## Wls – Protein wntless homolog in Rattus norvegicus

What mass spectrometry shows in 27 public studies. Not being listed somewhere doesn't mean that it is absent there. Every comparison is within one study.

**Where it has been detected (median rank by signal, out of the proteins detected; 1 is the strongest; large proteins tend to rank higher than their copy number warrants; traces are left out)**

* biotube graft | no. 700 of 1600 (1 study)
* R28 cells | no. 1400 of 4200 (1 study)
* submandibular gland | no. 1600 of 4700 (1 study)
* cultured neuronal cells | no. 1900 of 6300 (1 study)
* spermatids | no. 1700 of 4200 (1 study)
* bone marrow mesenchymal stromal cells | no. 2200 of 7300 (1 study)
* primitive heart tube | no. 2500 of 7100 (1 study)
* spermatocytes | no. 2000 of 4300 (1 study)
* heart primordium | no. 2700 of 7200 (1 study)
* INS-1 832/13 cells | no. 1800 of 3200 (1 study)
* lateral septum | no. 2100 of 3800 (1 study)
* glomerulus | no. 2700 of 6200 (1 study)
* PC12 cells | no. 2100 of 3600 (1 study)
* trigeminal ganglion | no. 2500 of 4800 (1 study)
* prostate | no. 2300 of 3900 (1 study)
* Sertoli cells | no. 2600 of 4400 (1 study)
* heart | no. 3200 of 6700 (1 study)
* spinal cord | no. 3000 of 4900 (3 studies, 1900 to 3900)
* left atrium | no. 3200 of 5600 (1 study)
* right atrium | no. 3300 of 5700 (1 study)
* kidney tubules | no. 3600 of 5900 (1 study)
* left ventricle | no. 3500 of 5400 (1 study)
* NR8383 cells | no. 3800 of 6000 (1 study)
* kidney | no. 4400 of 7600 (2 studies, 3900 to 5000)
* INS-1E cells | no. 5600 of 10000 (1 study)

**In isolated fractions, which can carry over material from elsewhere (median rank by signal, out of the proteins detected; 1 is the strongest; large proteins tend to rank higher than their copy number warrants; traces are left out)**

* L6 myoblasts, membranes | no. 1000 of 6200 (1 study)

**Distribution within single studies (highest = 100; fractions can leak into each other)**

* tumor cell spheroids 100, angiotumoroids 71, microvascular fragment spheroids 36
* fractions of INS-1E cells: membranes 100, whole 39, nucleus 33, cytoplasm 4

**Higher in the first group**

* angiotumoroid (tumor cells plus microvascular fragments) vs microvascular fragment spheroid, in angiotumoroids of primary rat breast tumor cells co-cultured with adipose-derived microvascular fragments in low-attachment culture vs spheroids of rat adipose-derived microvascular fragments grown in low-attachment culture: 2-fold (n=4)
* NHE6 knockout vs wild type, in hippocampus of young (1.5-month-old) male rats: 1.4-fold (n=7)
* Tbx18 transduction vs GFP transduction, in neonatal rat ventricular myocytes in culture: 2.1-fold (n=5)

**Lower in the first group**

* thapsigargin 200 nM (16 h) vs untreated, in rat INS-1E insulinoma cells: 2.4-fold (n=2)
* thapsigargin 200 nM (24 h) vs untreated, in rat INS-1E insulinoma cells: 3.1-fold (n=2)
* 7-day myotubes vs undifferentiated myoblasts, in membrane-enriched fraction of rat L6 myoblast cell line differentiated into myotubes: 1.5-fold (n=3)

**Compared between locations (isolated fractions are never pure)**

* cytoplasm vs total lysate, in Rattus norvegicus INS-1E cells: 16-fold lower (n=3)
* membrane fraction vs total lysate, in Rattus norvegicus INS-1E cells: 2.1-fold higher (n=3)
* tubules vs glomeruli, after ex vivo perifusion, in Rattus norvegicus: 2.3-fold lower (n=3)
* right atrium vs right ventricle, in heart tissue of rats: 1.9-fold higher (n=3)